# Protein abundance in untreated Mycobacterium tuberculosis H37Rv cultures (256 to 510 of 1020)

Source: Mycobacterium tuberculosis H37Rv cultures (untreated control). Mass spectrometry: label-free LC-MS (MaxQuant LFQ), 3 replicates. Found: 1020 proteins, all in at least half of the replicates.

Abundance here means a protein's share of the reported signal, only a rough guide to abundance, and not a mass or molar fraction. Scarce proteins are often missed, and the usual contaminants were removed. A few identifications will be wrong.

| gene | protein name | abundance (%) | detected in |
| --- | --- | --- | --- |
| moaB2 | MoaB/Mog domain-containing protein | 0.083 | 3/3 |
| Rv0088 | Uncharacterized protein Rv0088 | 0.083 | 3/3 |
| glmS | Glutamine--fructose-6-phosphate aminotransferase [isomerizing] | 0.083 | 3/3 |
| Rv3722c | Aspartate aminotransferase | 0.081 | 3/3 |
| Rv2969c | Possible conserved membrane or secreted protein | 0.081 | 3/3 |
| Rv3131 | Putative NAD(P)H nitroreductase Rv3131 | 0.081 | 3/3 |
| Rv0183 | Monoacylglycerol lipase | 0.08 | 3/3 |
| trpC | Indole-3-glycerol phosphate synthase | 0.079 | 3/3 |
| fbpA | Diacylglycerol acyltransferase/mycolyltransferase Ag85A | 0.079 | 3/3 |
| Rv2629 | Uncharacterized protein Rv2629 | 0.078 | 3/3 |
| Rv0730 | GCN5-related N-acetyltransferase | 0.078 | 3/3 |
| mce1B | Mce-family protein Mce1B | 0.078 | 3/3 |
| mce1C | Mce-family protein Mce1C | 0.078 | 3/3 |
| pcaA | Cyclopropane mycolic acid synthase 3 | 0.078 | 3/3 |
| mce1F | Mce-family protein Mce1F | 0.078 | 3/3 |
| greA | Transcription elongation factor GreA | 0.077 | 3/3 |
| fadE6 | Probable acyl-CoA dehydrogenase FadE6 | 0.077 | 3/3 |
| mce1A | Mce-family protein Mce1A | 0.076 | 3/3 |
| Rv2952 | Phthiotriol/phenolphthiotriol dimycocerosates methyltransferase | 0.076 | 3/3 |
| eccB3 | ESX-3 secretion system ATPase EccB3 | 0.076 | 3/3 |
| Rv1544 | Possible ketoacyl reductase | 0.076 | 3/3 |
| Rv0250c | Uncharacterized protein Rv0250c | 0.075 | 3/3 |
| Rv1856c | Putative oxidoreductase Rv1856c | 0.074 | 3/3 |
| Rv0635 | UPF0336 protein Rv0635 | 0.074 | 3/3 |
| Rv2061c | Conserved protein | 0.073 | 3/3 |
| Rv2951c | Phthiodiolone/phenolphthiodiolone dimycocerosates ketoreductase | 0.072 | 3/3 |
| rplR | Large ribosomal subunit protein uL18 | 0.072 | 3/3 |
| ftsE | Cell division ATP-binding protein FtsE | 0.072 | 3/3 |
| rplS | Large ribosomal subunit protein bL19 | 0.071 | 3/3 |
| Rv2226 | Uncharacterized protein Rv2226 | 0.07 | 3/3 |
| Rv0036c | Uncharacterized protein Rv0036c | 0.07 | 3/3 |
| guaB | Inosine-5'-monophosphate dehydrogenase | 0.07 | 3/3 |
| Rv2563 | Uncharacterized ABC transporter permease Rv2563 | 0.07 | 3/3 |
| rpmC | Large ribosomal subunit protein uL29 | 0.069 | 3/3 |
| Rv2721c | Possible conserved transmembrane alanine and glycine rich protein | 0.069 | 3/3 |
| rplT | Large ribosomal subunit protein bL20 | 0.069 | 3/3 |
| korB | 2-oxoglutarate oxidoreductase subunit KorB | 0.069 | 3/3 |
| rplN | Large ribosomal subunit protein uL14 | 0.068 | 3/3 |
| Rv3311 | Conserved protein | 0.068 | 3/3 |
| sir | Sulfite reductase [ferredoxin] | 0.068 | 3/3 |
| asd | Aspartate-semialdehyde dehydrogenase | 0.067 | 3/3 |
| nadA | Quinolinate synthase | 0.067 | 3/3 |
| ahpC | Alkyl hydroperoxide reductase C | 0.067 | 3/3 |
| rne | Ribonuclease E | 0.067 | 3/3 |
| Rv0466 | Conserved protein | 0.066 | 3/3 |
| pdxS | Pyridoxal 5'-phosphate synthase subunit PdxS | 0.065 | 3/3 |
| pra | Proline-rich antigen homolog | 0.065 | 3/3 |
| mymT | Metallothionein | 0.065 | 3/3 |
| eccC5 | ESX-5 secretion system protein EccC5 | 0.065 | 3/3 |
| ppsD | Phenolphthiocerol/phthiocerol polyketide synthase subunit D | 0.064 | 3/3 |
| moxR2 | Probable methanol dehydrogenase transcriptional regulatory protein MoxR2 | 0.064 | 3/3 |
| secA1 | Protein translocase subunit SecA 1 | 0.064 | 3/3 |
| Rv2468c | Uncharacterized protein Rv2468c | 0.064 | 3/3 |
| cfp32 | Putative glyoxylase CFP32 | 0.063 | 3/3 |
| Rv1919c | Conserved protein | 0.063 | 3/3 |
| lipN | Carboxylic ester hydrolase LipN | 0.062 | 3/3 |
| iniA | Isoniazid-induced protein IniA | 0.062 | 3/3 |
| Rv1404 | Probable transcriptional regulatory protein | 0.062 | 3/3 |
| Rv3273 | Probable transmembrane carbonic anhydrase (Carbonate dehydratase) (Carbonic dehydratase) | 0.061 | 3/3 |
| Rv1324 | Uncharacterized protein Rv1324 | 0.061 | 3/3 |
| fbpB | Diacylglycerol acyltransferase/mycolyltransferase Ag85B | 0.061 | 3/3 |
| leuC | 3-isopropylmalate dehydratase large subunit | 0.061 | 3/3 |
| ask | Aspartokinase | 0.06 | 3/3 |
| echA9 | Possible enoyl-CoA hydratase EchA9 (Enoyl hydrase) (Unsaturated acyl-CoA hydratase) (Crotonase) | 0.06 | 3/3 |
| carD | RNA polymerase-binding transcription factor CarD | 0.06 | 3/3 |
| leuD | 3-isopropylmalate dehydratase small subunit | 0.06 | 3/3 |
| Rv2632c | Uncharacterized protein Rv2632c | 0.06 | 3/3 |
| tpiA | Triosephosphate isomerase | 0.06 | 3/3 |
| rplV | Large ribosomal subunit protein uL22 | 0.059 | 3/3 |
| Rv3778c | Uncharacterized protein Rv3778c | 0.059 | 3/3 |
| gmdA | GDP-mannose 4,6-dehydratase | 0.059 | 3/3 |
| efp | Elongation factor P | 0.059 | 3/3 |
| tgs2 | Probable diacyglycerol O-acyltransferase tgs2 | 0.059 | 3/3 |
| Rv3520c | Putative coenzyme F420-dependent oxidoreductase Rv3520c | 0.058 | 3/3 |
| ino1 | Inositol-3-phosphate synthase | 0.058 | 3/3 |
| rpsS | Small ribosomal subunit protein uS19 | 0.058 | 3/3 |
| rpsO | Small ribosomal subunit protein uS15 | 0.058 | 3/3 |
| glpX | Fructose-1,6-bisphosphatase class 2 | 0.057 | 3/3 |
| Rv1558 | F420H(2)-dependent quinone reductase Rv1558 | 0.057 | 3/3 |
| tgs4 | Probable diacyglycerol O-acyltransferase Tgs4 | 0.057 | 3/3 |
| gltB | Glutamate synthase [NADPH] large chain | 0.056 | 3/3 |
| dnaJ1 | Chaperone protein DnaJ 1 | 0.056 | 3/3 |
| hsp | Heat shock protein Hsp (Heat-stress-induced ribosome-binding protein A) | 0.056 | 3/3 |
| icl | Isocitrate lyase | 0.056 | 3/3 |
| ftsZ | Cell division protein FtsZ | 0.056 | 3/3 |
| Rv1869c | Probable reductase | 0.055 | 3/3 |
| rpsR1 | Small ribosomal subunit protein bS18A | 0.055 | 3/3 |
| mtcA1 | Beta-carbonic anhydrase 1 | 0.055 | 3/3 |
| purH | Bifunctional purine biosynthesis protein PurH | 0.055 | 3/3 |
| Rv3099c | Conserved protein | 0.055 | 3/3 |
| pup | Prokaryotic ubiquitin-like protein Pup | 0.055 | 3/3 |
| Rv0458 | Probable aldehyde dehydrogenase | 0.054 | 3/3 |
| htrA1 | Probable serine protease HtrA1 | 0.054 | 3/3 |
| tesA | Thioesterase TesA | 0.054 | 3/3 |
| chsB1 | Hydroxyacyl-CoA dehydrogenase ChsB1 | 0.054 | 3/3 |
| Rv2509 | Probable short-chain type dehydrogenase/reductase | 0.054 | 3/3 |
| Rv1498A | Conserved protein | 0.054 | 3/3 |
| Rv3193c | UPF0182 protein Rv3193c | 0.054 | 3/3 |
| rpsK | Small ribosomal subunit protein uS11 | 0.054 | 3/3 |
| atpF | ATP synthase subunit b | 0.053 | 3/3 |
| espA | ESX-1 secretion-associated protein EspA | 0.053 | 3/3 |
| thrC | Threonine synthase | 0.053 | 3/3 |
| cbs | Probable cystathionine beta-synthase Rv1077 | 0.053 | 3/3 |
| Rv1855c | Possible oxidoreductase | 0.053 | 3/3 |
| gabD2 | Putative succinate-semialdehyde dehydrogenase [NADP(+)] 2 | 0.053 | 3/3 |
| cadI | Cadmium-induced protein CadI | 0.053 | 3/3 |
| qcrB | Cytochrome bc1 complex cytochrome b subunit | 0.053 | 3/3 |
| fadD25 | Putative fatty-acid--CoA ligase fadD25 | 0.053 | 3/3 |
| trpB | Tryptophan synthase beta chain | 0.052 | 3/3 |
| Rv2030c | Uncharacterized protein Rv2030c | 0.052 | 3/3 |
| Rv3718c | Conserved protein | 0.052 | 3/3 |
| accD4 | Biotin-dependent long chain acyl-coenzyme A carboxylase beta4 subunit | 0.052 | 3/3 |
| phoP | Possible two component system response transcriptional positive regulator PhoP | 0.052 | 3/3 |
| ileS | Isoleucine--tRNA ligase | 0.052 | 3/3 |
| metB | Cystathionine gamma-synthase | 0.051 | 3/3 |
| lprK | Possible Mce-family lipoprotein LprK (Mce-family lipoprotein Mce1E) | 0.051 | 3/3 |
| mmpL3 | Trehalose monomycolate exporter MmpL3 | 0.051 | 3/3 |
| qor | Probable quinone reductase Qor (NADPH:quinone reductase) (Zeta-crystallin homolog protein) | 0.051 | 3/3 |
| Rv2627c | Uncharacterized protein Rv2627c | 0.051 | 3/3 |
| Rv1463 | Probable conserved ATP-binding protein ABC transporter | 0.05 | 3/3 |
| Rv0925c | Conserved protein | 0.05 | 3/3 |
| pstS2 | Phosphate-binding protein PstS 2 | 0.05 | 3/3 |
| rpoZ | DNA-directed RNA polymerase subunit omega | 0.05 | 3/3 |
| trpA | Tryptophan synthase alpha chain | 0.05 | 3/3 |
| metC | Probable O-acetylhomoserine sulfhydrylase MetC (Homocysteine synthase) (O-acetylhomoserine (Thiol)-lyase) (OAH sulfhydrylase) (O-acetyl-L-homoserine sulfhydrylase) | 0.05 | 3/3 |
| Rv0296c | Probable sulfatase | 0.05 | 3/3 |
| fadE5 | Broad-specificity linear acyl-CoA dehydrogenase FadE5 | 0.049 | 3/3 |
| Rv0079 | Dormancy associated translation inhibitor | 0.049 | 3/3 |
| Rv3688c | Conserved protein | 0.049 | 3/3 |
| Rv3087 | Putative diacyglycerol O-acyltransferase Rv3087 | 0.049 | 3/3 |
| Rv0439c | Probable dehydrogenase/reductase | 0.048 | 3/3 |
| prcA | Proteasome subunit alpha | 0.047 | 3/3 |
| glyQS | Glycine--tRNA ligase | 0.047 | 3/3 |
| rpmA | Large ribosomal subunit protein bL27 | 0.047 | 3/3 |
| prcB | Proteasome subunit beta | 0.047 | 3/3 |
| bpa | Bacterial proteasome activator | 0.047 | 3/3 |
| Rv0484c | Uncharacterized oxidoreductase Rv0484c | 0.046 | 3/3 |
| chdC | Coproheme decarboxylase | 0.046 | 3/3 |
| amiC | Putative amidase AmiC | 0.046 | 3/3 |
| mtcA2 | Carbonic anhydrase 2 | 0.046 | 3/3 |
| mce1D | Mce-family protein Mce1D | 0.046 | 3/3 |
| infC | Translation initiation factor IF-3 | 0.046 | 3/3 |
| nuoG | NADH-quinone oxidoreductase subunit G | 0.045 | 3/3 |
| citA | Putative citrate synthase 2 | 0.045 | 3/3 |
| ephD | Probable oxidoreductase EphD | 0.044 | 3/3 |
| espB | ESX-1 secretion-associated protein EspB | 0.044 | 3/3 |
| Rv1109c | Uncharacterized protein Rv1109c | 0.044 | 3/3 |
| Rv0247c | Probable succinate dehydrogenase [iron-sulfur subunit] (Succinic dehydrogenase) | 0.044 | 3/3 |
| pyrH | Uridylate kinase | 0.044 | 3/3 |
| pks12 | Mycoketide-CoA synthase | 0.043 | 3/3 |
| Rv0530 | Conserved protein | 0.043 | 3/3 |
| sodC | Superoxide dismutase [Cu-Zn] | 0.043 | 3/3 |
| Rv1899c | Uncharacterized protein Rv1899c | 0.043 | 3/3 |
| Rv0647c | Uncharacterized protein Rv0647c | 0.043 | 3/3 |
| gabD1 | Succinate-semialdehyde dehydrogenase [NADP(+)] 1 | 0.043 | 3/3 |
| Rv3888c | Probable conserved membrane protein | 0.043 | 3/3 |
| Rv2054 | Conserved protein | 0.043 | 3/3 |
| pepQ | Probable cytoplasmic peptidase PepQ | 0.042 | 3/3 |
| prrA | Transcriptional regulatory protein PrrA | 0.042 | 3/3 |
| eccD3 | ESX-3 secretion system protein EccD3 | 0.042 | 3/3 |
| echA8 | Probable enoyl-CoA hydratase EchA8 | 0.042 | 3/3 |
| Rv0281 | Putative S-adenosyl-L-methionine-dependent methyltransferase Rv0281 | 0.041 | 3/3 |
| mpt51 | MPT51/MPB51 antigen | 0.041 | 3/3 |
| fabD | Malonyl CoA-acyl carrier protein transacylase | 0.041 | 3/3 |
| espC | ESX-1 secretion-associated protein EspC | 0.041 | 3/3 |
| Rv0120c | Elongation factor G-like protein | 0.041 | 3/3 |
| accD6 | Biotin-dependent acetyl-/propionyl-coenzyme A carboxylase beta6 subunit | 0.041 | 3/3 |
| kdc | Alpha-keto-acid decarboxylase | 0.04 | 3/3 |
| pca | Pyruvate carboxylase | 0.04 | 3/3 |
| fdxA | Ferredoxin | 0.04 | 3/3 |
| lipR | Putative acetyl-hydrolase LipR | 0.04 | 3/3 |
| Rv1829 | Uncharacterized protein Rv1829 | 0.04 | 3/3 |
| hemL | Glutamate-1-semialdehyde 2,1-aminomutase | 0.04 | 3/3 |
| Rv1770 | Conserved protein | 0.04 | 3/3 |
| Rv2699c | dUTPase | 0.04 | 3/3 |
| Rv0566c | Nucleotide-binding protein Rv0566c | 0.04 | 3/3 |
| fdxC | Probable ferredoxin FdxC | 0.04 | 3/3 |
| Rv3850 | Conserved protein | 0.04 | 3/3 |
| purL | Phosphoribosylformylglycinamidine synthase subunit PurL | 0.04 | 3/3 |
| pheT | Phenylalanine--tRNA ligase beta subunit | 0.04 | 3/3 |
| Rv0688 | Putative ferredoxin reductase | 0.039 | 3/3 |
| Rv3401 | Uncharacterized glycosyl hydrolase Rv3401 | 0.039 | 3/3 |
| proA | Gamma-glutamyl phosphate reductase | 0.039 | 3/3 |
| grcC1 | Nonaprenyl diphosphate synthase | 0.039 | 3/3 |
| Rv0863 | Uncharacterized protein | 0.038 | 3/3 |
| Rv0613c | Uncharacterized protein | 0.038 | 3/3 |
| Rv2129c | Probable oxidoreductase | 0.038 | 3/3 |
| pstB2 | Phosphate import ATP-binding protein PstB 2 | 0.038 | 3/3 |
| prfB | Peptide chain release factor 2 | 0.038 | 3/3 |
| rbpA | RNA polymerase-binding protein RbpA | 0.037 | 3/3 |
| fadD13 | Long-chain-fatty-acid--CoA ligase FadD13 | 0.037 | 3/3 |
| fadE2 | Probable acyl-CoA dehydrogenase FadE2 | 0.037 | 3/3 |
| Rv2749 | Conserved protein | 0.037 | 3/3 |
| Rv0818 | Transcriptional regulatory protein | 0.037 | 3/3 |
| Rv1836c | Uncharacterized protein Rv1836c | 0.036 | 3/3 |
| guaA | GMP synthase [glutamine-hydrolyzing] | 0.036 | 3/3 |
| Rv1683 | Possible bifunctional enzyme long-chain acyl-CoA synthase and lipase | 0.036 | 3/3 |
| glpD2 | Glycerol-3-phosphate dehydrogenase 2 | 0.036 | 3/3 |
| Rv0479c | Uncharacterized protein Rv0479c | 0.036 | 3/3 |
| fadD6 | Medium/long-chain-fatty-acid--CoA ligase FadD6 | 0.036 | 3/3 |
| bpoC | Putative non-heme bromoperoxidase BpoC | 0.036 | 3/3 |
| Rv3075c | Conserved protein | 0.036 | 3/3 |
| Rv1106c | 3 beta-hydroxysteroid dehydrogenase/Delta 5-->4-isomerase | 0.036 | 3/3 |
| Rv3699 | Conserved protein | 0.035 | 3/3 |
| ddn | Deazaflavin-dependent nitroreductase | 0.035 | 3/3 |
| espD | ESX-1 secretion-associated protein EspD | 0.035 | 3/3 |
| mscR | S-nitrosomycothiol reductase MscR | 0.035 | 3/3 |
| argG | Argininosuccinate synthase | 0.035 | 3/3 |
| dnaA | Chromosomal replication initiator protein DnaA | 0.035 | 3/3 |
| dapB | 4-hydroxy-tetrahydrodipicolinate reductase | 0.035 | 3/3 |
| esxK/esxP/esxJ/… | ESAT-6-like protein EsxK | 0.035 | 3/3 |
| Rv0731c | Putative S-adenosyl-L-methionine-dependent methyltransferase Rv0731c | 0.035 | 3/3 |
| atpC | ATP synthase epsilon chain | 0.034 | 3/3 |
| hns | Histone-like protein Rv3852 | 0.034 | 3/3 |
| rpsT | Small ribosomal subunit protein bS20 | 0.034 | 2/3 |
| cwsA | Cell wall synthesis protein CwsA | 0.034 | 3/3 |
| hemD | Probable uroporphyrin-III C-methyltransferase HemD (Uroporphyrinogen III methylase) (Urogen III methylase) (SUMT) (Urogen III methylase) (UROM) | 0.034 | 3/3 |
| trxB | Thioredoxin reductase | 0.034 | 3/3 |
| mviN | Probable peptidoglycan biosynthesis protein MviN | 0.034 | 3/3 |
| yajC | Sec translocon accessory complex subunit YajC | 0.034 | 3/3 |
| Rv0968 | Uncharacterized protein Rv0968 | 0.033 | 3/3 |
| ribD | Riboflavin biosynthesis protein RibD | 0.033 | 3/3 |
| gpmA | 2,3-bisphosphoglycerate-dependent phosphoglycerate mutase | 0.033 | 3/3 |
| moeZ | Probable adenylyltransferase/sulfurtransferase MoeZ | 0.033 | 3/3 |
| gatB | Aspartyl/glutamyl-tRNA(Asn/Gln) amidotransferase subunit B | 0.033 | 3/3 |
| guaB3 | Uncharacterized oxidoreductase Rv3410c | 0.033 | 3/3 |
| Rv0227c | Probable conserved membrane protein | 0.033 | 3/3 |
| clpX | ATP-dependent Clp protease ATP-binding subunit ClpX | 0.033 | 3/3 |
| Rv1751 | Probable oxidoreductase | 0.033 | 3/3 |
| serB2 | Phosphoserine phosphatase SerB2 | 0.032 | 3/3 |
| Rv1703c | Probable O-methyltransferase Rv1703c | 0.032 | 3/3 |
| enc | Type 1 encapsulin shell protein | 0.032 | 3/3 |
| ctpC | Manganese-exporting P-type ATPase | 0.032 | 3/3 |
| lpqG | Probable conserved lipoprotein LpqG | 0.032 | 3/3 |
| Rv1637c | Conserved protein | 0.032 | 3/3 |
| pgi | Glucose-6-phosphate isomerase | 0.032 | 3/3 |
| argS | Arginine--tRNA ligase | 0.032 | 3/3 |
| Rv2624c | Universal stress protein Rv2624c | 0.031 | 3/3 |
| dnaJ2 | Chaperone protein DnaJ 2 | 0.031 | 3/3 |
| infA | Translation initiation factor IF-1 | 0.031 | 3/3 |
| rplO | Large ribosomal subunit protein uL15 | 0.031 | 3/3 |
| Rv2172c | Conserved protein | 0.031 | 3/3 |
| devS | Oxygen sensor histidine kinase response regulator DevS/DosS | 0.031 | 3/3 |
| Rv0500A | Putative DNA-binding protein Rv0500A | 0.031 | 3/3 |
| lexA | LexA repressor | 0.031 | 3/3 |
| Rv0637 | UPF0336 protein Rv0637 | 0.031 | 3/3 |
| bkdC | Dihydrolipoyllysine-residue acyltransferase component of branched-chain alpha-ketoacid dehydrogenase complex | 0.031 | 2/3 |
| glmM | Phosphoglucosamine mutase | 0.03 | 3/3 |
| eccE3 | ESX-3 secretion system protein EccE3 | 0.03 | 3/3 |
| Rv3295 | Probable transcriptional regulatory protein (Probably TetR-family) | 0.03 | 3/3 |
| Rv2091c | Uncharacterized protein Rv2091c | 0.03 | 3/3 |
| dapA | 4-hydroxy-tetrahydrodipicolinate synthase | 0.03 | 3/3 |
| Rv2603c | Probable transcriptional regulatory protein Rv2603c | 0.03 | 3/3 |
| parB | Probable chromosome-partitioning protein ParB | 0.03 | 3/3 |
| end | Probable endonuclease 4 | 0.03 | 3/3 |